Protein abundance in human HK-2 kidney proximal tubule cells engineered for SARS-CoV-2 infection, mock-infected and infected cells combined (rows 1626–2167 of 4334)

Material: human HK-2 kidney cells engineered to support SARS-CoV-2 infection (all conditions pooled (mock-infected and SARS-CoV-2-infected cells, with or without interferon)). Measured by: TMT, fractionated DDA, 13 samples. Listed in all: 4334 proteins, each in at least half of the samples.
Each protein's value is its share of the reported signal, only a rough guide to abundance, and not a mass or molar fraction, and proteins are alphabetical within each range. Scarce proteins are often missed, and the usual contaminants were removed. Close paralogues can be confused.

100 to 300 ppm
  ABI1, Abl interactor 1
  ADA, Adenosine deaminase
  AP1G1, AP-1 complex subunit gamma-1
  AP2A2, AP-2 complex subunit alpha-2
  APOOL, MICOS complex subunit MIC27
  ARHGEF7, Rho guanine nucleotide exchange factor 7
  ATAD3A, ATPase family AAA domain containing 3A
  ATL2, Atlastin-2
  ATP5MG, ATP synthase F(0) complex subunit g, mitochondrial
  B2M, Beta-2-microglobulin
  BGN, Biglycan
  BNIP1, Vesicle transport protein SEC20
  BOLA2, BolA-like protein 2
  C19orf53, Leydig cell tumor 10 kDa protein homolog
  CAPZA2, F-actin-capping protein subunit alpha-2
  CAVIN3, Caveolae-associated protein 3
  CC2D1B, Coiled-coil and C2 domain-containing protein 1B
  CCNB1, G2/mitotic-specific cyclin-B1
  CDH6, Cadherin-6
  CETN2, Centrin-2
  CHD3, Chromodomain-helicase-DNA-binding protein 3
  CHERP, Calcium homeostasis endoplasmic reticulum protein
  CHMP3, Charged multivesicular body protein 3
  CHMP4A, Charged multivesicular body protein 4a
  CHMP5, Charged multivesicular body protein 5
  CISD2, CDGSH iron-sulfur domain-containing protein 2
  CKS2, Cyclin-dependent kinases regulatory subunit 2
  CLPX, ATP-dependent clpX-like chaperone, mitochondrial
  CNN1, Calponin-1
  COPS5, COP9 signalosome complex subunit 5
  COPS8, COP9 signalosome complex subunit 8
  COPZ1, Coatomer subunit zeta-1
  COX6C, Cytochrome c oxidase subunit 6C
  CUL3, Cullin-3
  CWF19L1, CWF19-like protein 1
  CYCS, Cytochrome c
  DBR1, Lariat debranching enzyme
  DCPS, m7GpppX diphosphatase
  DFFA, DNA fragmentation factor subunit alpha
  DNAJB12, DnaJ homolog subfamily B member 12
  DNAJC3, DnaJ homolog subfamily C member 3
  DPYSL5, Dihydropyrimidinase-related protein 5
  DYNC1LI2, Cytoplasmic dynein 1 light intermediate chain 2
  EHHADH, Peroxisomal bifunctional enzyme
  ENY2, Transcription and mRNA export factor ENY2
  EPHX1, Epoxide hydrolase 1
  EPN1, Epsin-1
  ERBIN, Erbin
  ERLIN1, Erlin-1
  FERMT2, Fermitin family homolog 2
  FTSJ3, pre-rRNA 2'-O-ribose RNA methyltransferase FTSJ3
  FXR2, RNA-binding protein FXR2
  GAK, Cyclin-G-associated kinase
  GALK1, Galactokinase
  GAR1, H/ACA ribonucleoprotein complex subunit 1
  GGH, Gamma-glutamyl hydrolase
  GNG5, Guanine nucleotide-binding protein G(I)/G(S)/G(O) subunit gamma-5
  GTF3C4, General transcription factor 3C polypeptide 4
  H1-4, Histone H1.4
  HADH, Hydroxyacyl-coenzyme A dehydrogenase, mitochondrial
  HMGN4, High mobility group nucleosome-binding domain-containing protein 4
  HSP90AB2P, Putative heat shock protein HSP 90-beta 2
  HSPA2, Heat shock-related 70 kDa protein 2
  IFI16, Gamma-interferon-inducible protein 16
  IK, Protein Red
  KIAA1143, Uncharacterized protein KIAA1143
  KIF11, Kinesin-like protein KIF11
  LAMB3, Laminin subunit beta-3
  LLPH, Protein LLP homolog
  LSG1, Large subunit GTPase 1 homolog
  LSM6, U6 snRNA-associated Sm-like protein LSm6
  MCU, Calcium uniporter protein, mitochondrial
  MICU1, Calcium uptake protein 1, mitochondrial
  MOGS, Mannosyl-oligosaccharide glucosidase
  MRE11, Double-strand break repair protein MRE11
  MRPL15, Large ribosomal subunit protein uL15m
  MRPS15, Small ribosomal subunit protein uS15m
  MRPS23, Small ribosomal subunit protein mS23
  MRRF, Ribosome-recycling factor, mitochondrial
  MYL9, Myosin regulatory light polypeptide 9
  NADK2, NAD kinase 2, mitochondrial
  NDUFB10, NADH dehydrogenase [ubiquinone] 1 beta subcomplex subunit 10
  NDUFS3, NADH dehydrogenase [ubiquinone] iron-sulfur protein 3, mitochondrial
  NELFA, Negative elongation factor A
  NELFE, Negative elongation factor E
  NEMF, Ribosome quality control complex subunit NEMF
  NHP2, H/ACA ribonucleoprotein complex subunit 2
  NQO1, NAD(P)H dehydrogenase [quinone] 1
  NSA2, Ribosome biogenesis protein NSA2 homolog
  NUFIP2, FMR1-interacting protein NUFIP2
  OPTN, Optineurin
  PCYT1A, Choline-phosphate cytidylyltransferase A
  PDXK, Pyridoxal kinase
  PFKFB3, 6-phosphofructo-2-kinase/fructose-2,6-bisphosphatase 3
  PGK2, Phosphoglycerate kinase 2
  PLS1, Plastin-1
  PMPCA, Mitochondrial-processing peptidase subunit alpha
  PNPO, Pyridoxine-5'-phosphate oxidase
  POLD1, DNA polymerase delta catalytic subunit
  POP1, Ribonucleases P/MRP protein subunit POP1
  PPIL3, Peptidyl-prolyl cis-trans isomerase-like 3
  PPM1B, Protein phosphatase 1B
  PREP, Prolyl endopeptidase
  RAB8A, Ras-related protein Rab-8A
  RANBP3, Ran-binding protein 3
  RAP2B, Ras-related protein Rap-2b
  RAVER1, Ribonucleoprotein PTB-binding 1
  REEP5, Receptor expression-enhancing protein 5
  RIF1, Telomere-associated protein RIF1
  RPS23, Small ribosomal subunit protein uS12
  RRM2, Ribonucleoside-diphosphate reductase subunit M2
  RRS1, Ribosome biogenesis regulatory protein homolog
  RSU1, Ras suppressor protein 1
  RWDD1, RWD domain-containing protein 1
  SCAF11, Protein SCAF11
  SEC16A, Protein transport protein Sec16A
  SEC24D, Protein transport protein Sec24D
  SIN3A, Paired amphipathic helix protein Sin3a
  SMAD4, Mothers against decapentaplegic homolog 4
  SMNDC1, Survival of motor neuron-related-splicing factor 30
  SNX5, Sorting nexin-5
  SORD, Sorbitol dehydrogenase
  SPECC1L, Cytospin-A
  SPR, Sepiapterin reductase
  SPTLC1, Serine palmitoyltransferase 1
  SRSF11, Serine/arginine-rich splicing factor 11
  SRSF5, Serine/arginine-rich splicing factor 5
  SSR1, Translocon-associated protein subunit alpha
  STAM, Signal transducing adapter molecule 1
  STAT3, Signal transducer and activator of transcription 3
  STOM, Stomatin
  SUPT5H, Transcription elongation factor SPT5
  TBC1D15, TBC1 domain family member 15
  TBL2, Transducin beta-like protein 2
  TECR, Very-long-chain enoyl-CoA reductase
  TLN2, Talin-2
  TMED7, Transmembrane emp24 domain-containing protein 7
  TOMM40, Mitochondrial import receptor subunit TOM40 homolog
  TRIO, Triple functional domain protein
  TRIR, Telomerase RNA component interacting RNase
  TSC22D2/TSC22D1, TSC22 domain family protein 2
  TSN, Translin
  TSR2, Pre-rRNA-processing protein TSR2 homolog
  TST, Thiosulfate sulfurtransferase
  TTC4, Tetratricopeptide repeat protein 4
  TUBG1/TUBG2, Tubulin gamma-1 chain
  UBA5, Ubiquitin-like modifier-activating enzyme 5
  UBE2C, Ubiquitin-conjugating enzyme E2 C
  UBE2H, Ubiquitin-conjugating enzyme E2 H
  UBE2S, Ubiquitin-conjugating enzyme E2 S
  UBE2T, Ubiquitin-conjugating enzyme E2 T
  UCHL5, Ubiquitin carboxyl-terminal hydrolase isozyme L5
  UFL1, E3 UFM1-protein ligase 1
  UNC45A, Protein unc-45 homolog A
  USP47, Ubiquitin carboxyl-terminal hydrolase 47
  WAPL, Wings apart-like protein homolog
  XPO5, Exportin-5
  YAP1, Transcriptional coactivator YAP1

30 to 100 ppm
  ACAP2, Arf-GAP with coiled-coil, ANK repeat and PH domain-containing protein 2
  ACBD6, Acyl-CoA-binding domain-containing protein 6
  ACOT13, Acyl-coenzyme A thioesterase 13
  ACTR10, Actin-related protein 10
  ADD3, Gamma-adducin
  ADI1, Acireductone dioxygenase
  ADO, 2-aminoethanethiol dioxygenase
  ADPRS, ADP-ribosylhydrolase ARH3
  AGK, Acylglycerol kinase, mitochondrial
  AKT1, RAC-alpha serine/threonine-protein kinase
  ALDH16A1, Aldehyde dehydrogenase family 16 member A1
  ANKFY1, Rabankyrin-5
  ANKZF1, tRNA endonuclease ANKZF1
  AP1M1, AP-1 complex subunit mu-1
  AP3B1, AP-3 complex subunit beta-1
  APEH, Acylamino-acid-releasing enzyme
  APIP, Methylthioribulose-1-phosphate dehydratase
  ARAF, Serine/threonine-protein kinase A-Raf
  ARHGEF1, Rho guanine nucleotide exchange factor 1
  ARL6IP4, ADP-ribosylation factor-like protein 6-interacting protein 4
  ARMC1, Armadillo repeat-containing protein 1
  ATP5F1E/ATP5F1EP2, ATP synthase F(1) complex subunit epsilon, mitochondrial
  ATP5ME, ATP synthase F(0) complex subunit e, mitochondrial
  ATP6V1D, V-type proton ATPase subunit D
  ATP6V1E1, V-type proton ATPase subunit E 1
  ATP6V1F, V-type proton ATPase subunit F
  ATXN10, Ataxin-10
  BAIAP2L1, BAR/IMD domain-containing adapter protein 2-like 1
  BCAS2, Pre-mRNA-splicing factor SPF27
  BLVRB, Flavin reductase (NADPH)
  BOP1, Ribosome biogenesis protein BOP1
  BRD3, Bromodomain-containing protein 3
  CAMSAP2, Calmodulin-regulated spectrin-associated protein 2
  CARHSP1, Calcium-regulated heat-stable protein 1
  CASP3, Caspase-3
  CBFB, Core-binding factor subunit beta
  CBS, Cystathionine beta-synthase
  CCDC22, Coiled-coil domain-containing protein 22
  CD47, Leukocyte surface antigen CD47
  CDC73, Parafibromin
  CDH2, Cadherin-2
  CDK5, Cyclin-dependent kinase 5
  CDKN2AIP, CDKN2A-interacting protein
  CDKN2AIPNL, CDKN2AIP N-terminal-like protein
  CENPF, Centromere protein F
  CENPV, Centromere protein V
  CHAMP1, Chromosome alignment-maintaining phosphoprotein 1
  CHMP2B, Charged multivesicular body protein 2b
  CHP1, Calcineurin B homologous protein 1
  CHTOP, Chromatin target of PRMT1 protein
  CIRBP, Cold-inducible RNA-binding protein
  CKS1B, Cyclin-dependent kinases regulatory subunit 1
  CLASP1, CLIP-associating protein 1
  CLASP2, CLIP-associating protein 2
  CMSS1, Protein CMSS1
  COA6, Cytochrome c oxidase assembly factor 6 homolog
  COA7, Cytochrome c oxidase assembly factor 7
  COASY, Bifunctional coenzyme A synthase
  COL18A1, Collagen alpha-1(XVIII) chain
  COPS7B, COP9 signalosome complex subunit 7b
  COX7A2, Cytochrome c oxidase subunit 7A2, mitochondrial
  CPSF2, Cleavage and polyadenylation specificity factor subunit 2
  CREBBP, CREB-binding protein
  CRIP1, Cysteine-rich protein 1
  CSK, Tyrosine-protein kinase CSK
  CSTB, Cystatin-B
  CSTF1, Cleavage stimulation factor subunit 1
  CSTF3, Cleavage stimulation factor subunit 3
  CTNNB1, Catenin beta-1
  CUL2, Cullin-2
  CUTA, Protein CutA
  DAP3, Small ribosomal subunit protein mS29
  DAXX, Death domain-associated protein 6
  DCBLD2, Discoidin, CUB and LCCL domain-containing protein 2
  DCTN3, Dynactin subunit 3
  DDX56, Probable ATP-dependent RNA helicase DDX56
  DHRS4, Dehydrogenase/reductase SDR family member 4
  DHX16, Pre-mRNA-splicing factor ATP-dependent RNA helicase DHX16
  DHX38, Pre-mRNA-splicing factor ATP-dependent RNA helicase PRP16
  DICER1, Endoribonuclease Dicer
  DNAJB6, DnaJ homolog subfamily B member 6
  DOHH, Deoxyhypusine hydroxylase
  DRG1, Developmentally-regulated GTP-binding protein 1
  DSG2, Desmoglein-2
  DYNLRB1/DYNLRB2, Dynein light chain roadblock-type 1
  ECI1, Enoyl-CoA delta isomerase 1, mitochondrial
  EDC3, Enhancer of mRNA-decapping protein 3
  EGLN1, Egl nine homolog 1
  ELAC2, Zinc phosphodiesterase ELAC protein 2
  EMC2, ER membrane protein complex subunit 2
  EMC8, ER membrane protein complex subunit 8
  EML4, Echinoderm microtubule-associated protein-like 4
  ERAP1, Endoplasmic reticulum aminopeptidase 1
  ERCC6L, DNA excision repair protein ERCC-6-like
  ERLIN2, Erlin-2
  EXOC7, Exocyst complex component 7
  EXOSC2, Exosome complex component RRP4
  FAF1, FAS-associated factor 1
  FBLN1, Fibulin-1
  FKBP15, FK506-binding protein 15
  GABARAP, Gamma-aminobutyric acid receptor-associated protein
  GALNT7, N-acetylgalactosaminyltransferase 7
  GATD3, Glutamine amidotransferase-like class 1 domain-containing protein 3, mitochondrial
  GCLM, Glutamate--cysteine ligase regulatory subunit
  GDI1, Rab GDP dissociation inhibitor alpha
  GIGYF2, GRB10-interacting GYF protein 2
  GLRX, Glutaredoxin-1
  GLYR1, Cytokine-like nuclear factor N-PAC
  GMPPB, Mannose-1-phosphate guanylyltransferase catalytic subunit beta
  GNPDA1, Glucosamine-6-phosphate deaminase 1
  GNPNAT1, Glucosamine 6-phosphate N-acetyltransferase
  GOLGA5, Golgin subfamily A member 5
  GOPC, Golgi-associated PDZ and coiled-coil motif-containing protein
  GPKOW, G-patch domain and KOW motifs-containing protein
  GRN, Progranulin
  GRSF1, G-rich sequence factor 1
  GSK3B, Glycogen synthase kinase-3 beta
  GSTK1, Glutathione S-transferase kappa 1
  GTF2E1, General transcription factor IIE subunit 1
  GTF2F1, General transcription factor IIF subunit 1
  GTF3C1, General transcription factor 3C polypeptide 1
  GTF3C5, General transcription factor 3C polypeptide 5
  GUK1, Guanylate kinase
  H1-3, Histone H1.3
  H2AZ2/H2AZ1, Histone H2A.V
  HAT1, Histone acetyltransferase type B catalytic subunit
  HINT2, Adenosine 5'-monophosphoramidase HINT2
  HIP1R, Huntingtin-interacting protein 1-related protein
  HLA-C, HLA class I histocompatibility antigen, C alpha chain
  HM13, Signal peptide peptidase
  HMBS, Porphobilinogen deaminase
  HMG20A, High mobility group protein 20A
  HNRNPLL, Heterogeneous nuclear ribonucleoprotein L-like
  HSBP1, Heat shock factor-binding protein 1
  HSD17B12, Very-long-chain 3-oxoacyl-CoA reductase
  HSP90AB4P, Putative heat shock protein HSP 90-beta 4
  HSPG2, Basement membrane-specific heparan sulfate proteoglycan core protein
  HTRA1, Serine protease HTRA1
  HYPK, Huntingtin-interacting protein K
  IFI35, Interferon-induced 35 kDa protein
  IGF2, Insulin-like growth factor 2
  IGFBP7, Insulin-like growth factor-binding protein 7
  ILKAP, Integrin-linked kinase-associated serine/threonine phosphatase 2C
  ILVBL, 2-hydroxyacyl-CoA lyase 2
  IMPA1, Inositol monophosphatase 1
  IMPDH1, Inosine-5'-monophosphate dehydrogenase 1
  INF2, Inverted formin-2
  IRF2BPL, Probable E3 ubiquitin-protein ligase IRF2BPL
  ISY1, Pre-mRNA-splicing factor ISY1 homolog
  IWS1, Protein IWS1 homolog
  JAG1, Protein jagged-1
  KDM1A, Lysine-specific histone demethylase 1A
  KIF2A, Kinesin-like protein KIF2A
  KIF4A/KIF4B, Chromosome-associated kinesin KIF4A
  KLC2, Kinesin light chain 2
  KRT7, Keratin, type II cytoskeletal 7
  LARP4, La-related protein 4
  LAS1L, Ribosomal biogenesis protein LAS1L
  LIMCH1, LIM and calponin homology domains-containing protein 1
  LIMD2, LIM domain-containing protein 2
  LIN7C, Protein lin-7 homolog C
  LOX, Protein-lysine 6-oxidase
  LOXL2, Lysyl oxidase homolog 2
  LRSAM1, E3 ubiquitin-protein ligase LRSAM1
  LSM12, Protein LSM12
  LSM3, U6 snRNA-associated Sm-like protein LSm3
  LSM8, U6 snRNA-associated Sm-like protein LSm8
  LUC7L, Putative RNA-binding protein Luc7-like 1
  LYPLA2, Acyl-protein thioesterase 2
  M, Membrane protein from Severe acute respiratory syndrome coronavirus 2
  M0QYT0, RRM domain-containing protein
  MAGOHB/MAGOH, Protein mago nashi homolog 2
  MAGT1, Dolichyl-diphosphooligosaccharide--protein glycosyltransferase subunit MAGT1
  MAN2A1, Alpha-mannosidase 2
  MAP1S, Microtubule-associated protein 1S
  MAPRE3, Microtubule-associated protein RP/EB family member 3
  MAVS, Mitochondrial antiviral-signaling protein
  MCFD2, Multiple coagulation factor deficiency protein 2
  MCRIP1, Mapk-regulated corepressor-interacting protein 1
  ME1, NADP-dependent malic enzyme
  MEAK7, MTOR-associated protein MEAK7
  MECP2, Methyl-CpG-binding protein 2
  MELTF, Melanotransferrin
  MEPCE, 7SK snRNA methylphosphate capping enzyme
  MIA3, Transport and Golgi organization protein 1 homolog
  MICOS10, MICOS complex subunit MIC10
  MICOS13, MICOS complex subunit MIC13
  MIF, Macrophage migration inhibitory factor
  MMP14, Matrix metalloproteinase-14
  MORF4L2, Mortality factor 4-like protein 2
  MPHOSPH10, U3 small nucleolar ribonucleoprotein protein MPP10
  MPST, 3-mercaptopyruvate sulfurtransferase
  MRPL18, Large ribosomal subunit protein uL18m
  MRPL19, Large ribosomal subunit protein bL19m
  MRPL27, Large ribosomal subunit protein bL27m
  MRPL28, Large ribosomal subunit protein bL28m
  MRPL30, Large ribosomal subunit protein uL30m
  MRPL37, Large ribosomal subunit protein mL37
  MRPL38, Large ribosomal subunit protein mL38
  MRPL4, Large ribosomal subunit protein uL4m
  MRPL46, Large ribosomal subunit protein mL46
  MRPS28, Small ribosomal subunit protein bS1m
  MRPS34, Small ribosomal subunit protein mS34
  MRPS5, Small ribosomal subunit protein uS5m
  MTX2, Metaxin-2
  NAA35, N-alpha-acetyltransferase 35, NatC auxiliary subunit
  NAPG, Gamma-soluble NSF attachment protein
  NCBP2, Nuclear cap-binding protein subunit 2
  NCLN, BOS complex subunit NCLN
  NCSTN, Nicastrin
  NDUFA2, NADH dehydrogenase [ubiquinone] 1 alpha subcomplex subunit 2
  NDUFA5, NADH dehydrogenase [ubiquinone] 1 alpha subcomplex subunit 5
  NDUFAB1, Acyl carrier protein, mitochondrial
  NDUFB4, NADH dehydrogenase [ubiquinone] 1 beta subcomplex subunit 4
  NDUFS4, NADH dehydrogenase [ubiquinone] iron-sulfur protein 4, mitochondrial
  NDUFS6, NADH dehydrogenase [ubiquinone] iron-sulfur protein 6, mitochondrial
  NDUFV1, NADH dehydrogenase [ubiquinone] flavoprotein 1, mitochondrial
  NELFB, Negative elongation factor B
  NFIC, Nuclear factor 1 C-type
  NFXL1, NF-X1-type zinc finger protein NFXL1
  NHLRC2, NHL repeat-containing protein 2
  NIF3L1, NIF3-like protein 1
  NIPSNAP2, Protein NipSnap homolog 2
  NMD3, 60S ribosomal export protein NMD3
  NMI, N-myc-interactor
  NOB1, RNA-binding protein NOB1
  NOL7, U3 small nucleolar RNA-associated protein NOL7
  NTMT1, N-terminal Xaa-Pro-Lys N-methyltransferase 1
  NTPCR, Cancer-related nucleoside-triphosphatase
  NUDT9, ADP-ribose pyrophosphatase, mitochondrial
  NUMBL, Numb-like protein
  NUP205, Nuclear pore complex protein Nup205
  NUP35, Nucleoporin NUP35
  NUP58, Nucleoporin p58/p45
  NXF1, Nuclear RNA export factor 1
  OARD1, ADP-ribose glycohydrolase OARD1
  OGA, Protein O-GlcNAcase
  OSBPL9, Oxysterol-binding protein-related protein 9
  PAFAH1B2, Platelet-activating factor acetylhydrolase IB subunit alpha2
  PAIP2, Polyadenylate-binding protein-interacting protein 2
  PAWR, PRKC apoptosis WT1 regulator protein
  PAX8, Paired box protein Pax-8
  PCYT2, Ethanolamine-phosphate cytidylyltransferase
  PDCL3, Phosducin-like protein 3
  PELO, Protein pelota homolog
  PELP1, Proline-, glutamic acid- and leucine-rich protein 1
  PFDN6, Prefoldin subunit 6
  PGP, Glycerol-3-phosphate phosphatase
  PGRMC2, Membrane-associated progesterone receptor component 2
  PHF3, PHD finger protein 3
  PHIP, PH-interacting protein
  PHLDA1, Pleckstrin homology-like domain family A member 1
  PKN2, Serine/threonine-protein kinase N2
  PLAA, Phospholipase A-2-activating protein
  PMPCB, Mitochondrial-processing peptidase subunit beta
  PNKP, Bifunctional polynucleotide phosphatase/kinase
  POLDIP2, Polymerase delta-interacting protein 2
  POLR2E, DNA-directed RNA polymerases I, II, and III subunit RPABC1
  PON2, Serum paraoxonase/arylesterase 2
  PPHLN1, Periphilin-1
  PPIG, Peptidyl-prolyl cis-trans isomerase G
  PPP1CA, Serine/threonine-protein phosphatase PP1-alpha catalytic subunit
  PPP1R14B, Protein phosphatase 1 regulatory subunit 14B
  PPP3R1, Calcineurin subunit B type 1
  PPP6C, Serine/threonine-protein phosphatase 6 catalytic subunit
  PPP6R3, Serine/threonine-protein phosphatase 6 regulatory subunit 3
  PQBP1, Polyglutamine-binding protein 1
  PRKCI, Protein kinase C iota type
  PRKRA, Interferon-inducible double-stranded RNA-dependent protein kinase activator A
  PRKRIP1, PRKR-interacting protein 1
  PRP4K, Serine/threonine-protein kinase PRP4 homolog
  PRPF3, U4/U6 small nuclear ribonucleoprotein Prp3
  PRPF31, U4/U6 small nuclear ribonucleoprotein Prp31
  PRPS2, Ribose-phosphate pyrophosphokinase 2
  PRRC2A, Protein PRRC2A
  PRTFDC1, Phosphoribosyltransferase domain-containing protein 1
  PSAT1, Phosphoserine aminotransferase
  PSMB4, Proteasome subunit beta type-4
  PSMB6, Proteasome subunit beta type-6
  PSMD8, 26S proteasome non-ATPase regulatory subunit 8
  PSME3IP1, PSME3-interacting protein
  PTBP3, Polypyrimidine tract-binding protein 3
  PTP4A2, Protein tyrosine phosphatase type IVA 2
  PTPN12, Tyrosine-protein phosphatase non-receptor type 12
  PTRHD1, Putative peptidyl-tRNA hydrolase PTRHD1
  PUM1, Pumilio homolog 1
  PUS1, Pseudouridylate synthase 1 homolog
  PUS7, Pseudouridylate synthase 7 homolog
  PVR, Poliovirus receptor
  PWP1, Periodic tryptophan protein 1 homolog
  PYM1, Partner of Y14 and mago
  RAB10, Ras-related protein Rab-10
  RAB1A, Ras-related protein Rab-1A
  RAMAC/RAMACL, RNA guanine-N7 methyltransferase activating subunit
  RAP1A, Ras-related protein Rap-1A
  RBBP4, Histone-binding protein RBBP4
  RBBP6, E3 ubiquitin-protein ligase RBBP6
  RBM15, RNA-binding protein 15
  RBPMS, RNA-binding protein with multiple splicing
  RDH11, Retinol dehydrogenase 11
  REPIN1, DNA-binding protein REPIN1
  RGS10, Regulator of G-protein signaling 10
  RHOG, Rho-related GTP-binding protein RhoG
  RMDN1, Regulator of microtubule dynamics protein 1
  ROCK1, Rho-associated protein kinase 1
  RPF2, Ribosome production factor 2 homolog
  RPLP1, Large ribosomal subunit protein P1
  RRM1, Ribonucleoside-diphosphate reductase large subunit
  RRP1, Ribosomal RNA processing protein 1 homolog A
  RSF1, Remodeling and spacing factor 1
  SAMM50, Sorting and assembly machinery component 50 homolog
  SCCPDH, Saccharopine dehydrogenase-like oxidoreductase
  SDCBP, Syntenin-1
  SEH1L, Nucleoporin SEH1
  SEPTIN6, Septin-6
  SERPINB1, Leukocyte elastase inhibitor
  SF3B5, Splicing factor 3B subunit 5
  SF3B6, Splicing factor 3B subunit 6
  SFN, 14-3-3 protein sigma
  SH3GLB2, Endophilin-B2
  SLC25A1, Tricarboxylate transport protein, mitochondrial
  SMARCE1, SWI/SNF-related matrix-associated actin-dependent regulator of chromatin subfamily E member 1
  SMCHD1, Structural maintenance of chromosomes flexible hinge domain-containing protein 1
  SMU1, WD40 repeat-containing protein SMU1
  SNRPD1, Small nuclear ribonucleoprotein Sm D1
  SNRPE, Small nuclear ribonucleoprotein E
  SNRPF, Small nuclear ribonucleoprotein F
  SNX27, Sorting nexin-27
  SRA1, Steroid receptor RNA activator 1
  SRM, Spermidine synthase
  SRPK1, SRSF protein kinase 1
  SRPRA, Signal recognition particle receptor subunit alpha
  SRPRB, Signal recognition particle receptor subunit beta
  SRSF2, Serine/arginine-rich splicing factor 2
  STK10, Serine/threonine-protein kinase 10
  STK26, Serine/threonine-protein kinase 26
  STX3, Syntaxin-3
  SUN2, SUN domain-containing protein 2
  SZRD1, SUZ RNA-binding domain-containing
  TACO1, Translational activator of cytochrome c oxidase 1
  TARBP2, RISC-loading complex subunit TARBP2
  TBCE, Tubulin-specific chaperone E
  TFPI2, Tissue factor pathway inhibitor 2
  THOC7, THO complex subunit 7
  TIGAR, Fructose-2,6-bisphosphatase TIGAR
  TIMM13, Mitochondrial import inner membrane translocase subunit Tim13
  TJP2, Tight junction protein 2
  TLE1/TLE4, Transducin-like enhancer protein 1
  TMED2, Transmembrane emp24 domain-containing protein 2
  TMEM43, Transmembrane protein 43
  TMSB15B/TMSB15A, Thymosin beta-15B
  TP53BP2, Apoptosis-stimulating of p53 protein 2
  TRIM33, E3 ubiquitin-protein ligase TRIM33
  UBE2L6, Ubiquitin/ISG15-conjugating enzyme E2 L6
  UBE2O, (E3-independent) E2 ubiquitin-conjugating enzyme
  UBE2Z, Ubiquitin-conjugating enzyme E2 Z
  UBL5, Ubiquitin-like protein 5
  UBLCP1, Ubiquitin-like domain-containing CTD phosphatase 1
  UBR4, E3 ubiquitin-protein ligase UBR4
  UBR5, E3 ubiquitin-protein ligase UBR5
  UBR7, Putative E3 ubiquitin-protein ligase UBR7
  UNC119B, Protein unc-119 homolog B
  UQCRQ, Cytochrome b-c1 complex subunit 8
  USP11, Ubiquitin carboxyl-terminal hydrolase 11
  USP7, Ubiquitin carboxyl-terminal hydrolase 7
  VPS28, Vacuolar protein sorting-associated protein 28 homolog
  VPS4A, Vacuolar protein sorting-associated protein 4A
  WASHC3, WASH complex subunit 3
  WASL, Actin nucleation-promoting factor WASL
  WDFY1, WD repeat and FYVE domain-containing protein 1
  WDR11, WD repeat-containing protein 11
  WDR26, WD repeat-containing protein 26
  WDR70, WD repeat-containing protein 70
  WRNIP1, ATPase WRNIP1
  XRCC1, DNA repair protein XRCC1
  YBX2, Y-box-binding protein 2
  YBX3, Y-box-binding protein 3
  YME1L1, ATP-dependent zinc metalloprotease YME1L1
  ZC3H7A, Zinc finger CCCH domain-containing protein 7A
  ZC3HC1, Zinc finger C3HC-type protein 1
  ZMYM3, Zinc finger MYM-type protein 3
  ZMYND8, MYND-type zinc finger-containing chromatin reader ZMYND8
  ZNF280C, Zinc finger protein 280C
  ZW10, Centromere/kinetochore protein zw10 homolog